## SLC3A2 (Solute carrier family 3 member 2), Macaca fascicularis

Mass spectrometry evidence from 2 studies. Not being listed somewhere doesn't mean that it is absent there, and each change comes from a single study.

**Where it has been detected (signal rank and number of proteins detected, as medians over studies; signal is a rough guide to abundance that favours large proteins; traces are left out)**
cerebral cortex | #320 of 5300 (1 study)
spinal cord | #400 of 5200 (1 study)

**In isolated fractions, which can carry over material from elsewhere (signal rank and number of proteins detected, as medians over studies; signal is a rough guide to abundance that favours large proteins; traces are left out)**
cerebral cortex, synaptosomes | #390 of 7900 (1 study)